**ZNF777 (Zinc finger protein 777), Homo sapiens**

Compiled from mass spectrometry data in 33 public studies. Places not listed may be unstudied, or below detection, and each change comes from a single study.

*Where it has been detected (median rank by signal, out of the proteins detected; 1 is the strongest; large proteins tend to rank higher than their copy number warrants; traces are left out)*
Merkel cell carcinoma xenograft tumor (Homo sapiens with Mus musculus); rank 2200 of 11000 (1 study)
prostate cancer cells; rank 4000 of 8400 (2 studies, 1900 to 6200)
WM239A cells; rank 3900 of 7200 (1 study)
blastocyst; rank 3700 of 5800 (1 study)
HEK293 Flp-In cells; rank 4700 of 8400 (1 study)
HEK293T cells; rank 5200 of 8100 (3 studies, 2900 to 5600)
MCF7 cells; rank 5800 of 8900 (1 study)
SH-SY5Y cells; rank 6000 of 8700 (1 study)
MDA-MB-468 cells; rank 7100 of 11000 (1 study)

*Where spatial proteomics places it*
high-density nucleosol, including ribosome; HCC827 cells, MCF7 cells, U251 cells
nucleus; NCI-H727 cells, HEK293 cells, iNeurons

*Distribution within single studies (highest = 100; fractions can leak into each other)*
HCC1569 cells 100, HCC1187 cells 91, MCF7 cells 77, SK-BR-3 cells 69, down to HCC1937 cells 54
CAL-51 cells 100, HCC1143 cells 83, MCF7 cells 79, HCC1419 cells 78, down to HCC38 cells 54

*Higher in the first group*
MG132 vs DMSO in complete medium, in human HEK293T cells: 2.3x (n=4)
8 uM Bortezomib (4 h) vs untreated, proliferative cells, in human IMR90 lung fibroblasts: 1.6x (n=4)
8 uM Bortezomib (4 h) vs untreated, senescent cells, in human IMR90 lung fibroblasts: 1.9x (n=4)
day 4 vs day 0 of neuronal differentiation, in H9 human embryonic stem cells differentiating into induced neurons by NGN2 induction: 1.3x (n=2)
day 6 vs day 0 of neuronal differentiation, in H9 human embryonic stem cells differentiating into induced neurons by NGN2 induction: 1.4x (n=2)
day 8 vs day 0 of neuronal differentiation, in H9 human embryonic stem cells differentiating into induced neurons by NGN2 induction: 1.5x (n=2)
day 10 vs day 0 of neuronal differentiation, in H9 human embryonic stem cells differentiating into induced neurons by NGN2 induction: 1.4x (n=2)
day 12 vs day 0 of neuronal differentiation, in H9 human embryonic stem cells differentiating into induced neurons by NGN2 induction: 1.3x (n=2)
day 7 of neuronal differentiation vs undifferentiated iPSCs, in human KOLF2.1J iPSCs differentiated into neurons in culture: 3.8x (n=5)
day 10 of neuronal differentiation vs undifferentiated iPSCs, in human KOLF2.1J iPSCs differentiated into neurons in culture: 3.1x (n=5)
day 14 of neuronal differentiation vs undifferentiated iPSCs, in human KOLF2.1J iPSCs differentiated into neurons in culture: 2.5x (n=5)
day 21 of neuronal differentiation vs undifferentiated iPSCs, in human KOLF2.1J iPSCs differentiated into neurons in culture: 2.3x (n=5)

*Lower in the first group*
vvDD-IL15 vaccinia virus infection vs mock, in human PANC-1 pancreatic carcinoma cells: 1.4x (n=4)
temozolomide for 21 days vs untreated, in human U251 glioblastoma cells under continuous temozolomide treatment: 1.7x (n=5)

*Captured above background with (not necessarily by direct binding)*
ZNF746 miniTurbo pull-down (DMSO) vs NLS-miniTurbo control, in streptavidin pull-downs of biotinylated proteins from human HEK293T cells expressing miniTurbo fusions: quantified only in ZNF746 DMSO (n=3)
TurboID-TRIM52 pull-down vs TurboID-EGFP pull-down, both with epoxomicin, in streptavidin pull-downs of biotinylated proteins from human RKO cells expressing TurboID-TRIM52 vs streptavidin pull-downs of biotinylated proteins from human RKO cells expressing TurboID-EGFP: 13x (n=3)
anti-SUMO2/3 IP vs control IgG IP, in wild-type cells, in immunoprecipitates from human U2OS cells: quantified only in WT SUMO2/3 IP (n=3)
anti-SUMO2/3 IP vs control IgG IP, in SENP3 knockout cells, in immunoprecipitates from human U2OS cells: quantified only in KO SUMO2/3 IP (n=3)

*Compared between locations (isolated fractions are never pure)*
nucleus vs cytosol, resting cells, in Homo sapiens CD4+ T cells: 15x higher (n=3)

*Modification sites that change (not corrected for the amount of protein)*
S157 phosphorylation (Q9ULD5): 10% serum (10 min) vs untreated, in human cardiac myocytes (HCM) in culture: 2.4x higher (n=4)
S157 phosphorylation (Q9ULD5): 10% serum (10 min) vs untreated, in human DLD-1 cells: 2x higher (n=4)
S351 phosphorylation (Q9ULD5): 30 min anti-IgM stimulation vs unstimulated, both with DMSO solvent, in human BL-2 Burkitt lymphoma cells: 1.3x lower (n=2)
S47 phosphorylation (Q9ULD5): 10% serum (10 min) vs untreated, in human cardiac myocytes (HCM) in culture: 2.5x higher (n=4)
S47 phosphorylation (Q9ULD5): 10% serum (10 min) vs untreated, in human DLD-1 cells: 1.6x higher (n=4)
S47 phosphorylation (Q9ULD5): okadaic acid vs untreated, in human retinal pigment epithelial cells: 1.5x higher (n=3)
S47 phosphorylation (Q9ULD5): SCF (8 min) vs untreated, in human skin-derived mast cells cultured from skin: 2.1x higher (n=3)
S47 phosphorylation (Q9ULD5): SCF (30 min) vs untreated, in human skin-derived mast cells cultured from skin: 3.1x higher (n=3)
S47 phosphorylation (Q9ULD5): SCF (8 min) vs untreated, in human skin-derived mast cells cultured from foreskin tissue: 2.1x higher (n=3)
S47 phosphorylation (Q9ULD5): SCF (30 min) vs untreated, in human skin-derived mast cells cultured from foreskin tissue: 3.1x higher (n=3)
S47 phosphorylation (Q9ULD5): 4 days vs 0 min of differentiation, in human pluripotent stem cells differentiating into cerebral organoids: 1.4x higher (n=4)
S47 phosphorylation (Q9ULD5): LB-100 (4 µM, 12 h) vs untreated, in human SW-480 colorectal adenocarcinoma cells: 1.5x lower (n=4)
S55 phosphorylation (Q9ULD5): 10% serum (10 min) vs untreated, in human BT-474 cells: 2.4x lower (n=4)
S6 phosphorylation (Q9ULD5): 10% serum (10 min) vs untreated, in human HaCaT cells: 180x higher (n=4)
S6 phosphorylation (Q9ULD5): 4 days vs 0 min of differentiation, in human pluripotent stem cells differentiating into cerebral organoids: 2.3x higher (n=4)
S6 phosphorylation (Q9ULD5): 8 days vs 0 min of differentiation, in human pluripotent stem cells differentiating into cerebral organoids: 2.3x higher (n=4)
S604 phosphorylation (Q9ULD5): 10% serum (10 min) vs untreated, in human cardiac myocytes (HCM) in culture: 2x lower (n=4)
S604 phosphorylation (Q9ULD5): vvDD-IL2 vaccinia virus infection vs mock, in human PANC-1 pancreatic carcinoma cells: 1.7x lower (n=4)
S604 phosphorylation (Q9ULD5): LB-100 (4 µM, 12 h) vs untreated, in human SW-480 colorectal adenocarcinoma cells: 2.6x lower (n=4)
S623 phosphorylation (Q9ULD5): 30 min anti-IgM stimulation vs unstimulated, both with DMSO solvent, in human BL-2 Burkitt lymphoma cells: 1.4x lower (n=2)
S623 phosphorylation (Q9ULD5): 4 days vs 0 min of differentiation, in human pluripotent stem cells differentiating into cerebral organoids: 2.1x higher (n=4)
S623 phosphorylation (Q9ULD5): 8 days vs 0 min of differentiation, in human pluripotent stem cells differentiating into cerebral organoids: 1.9x higher (n=4)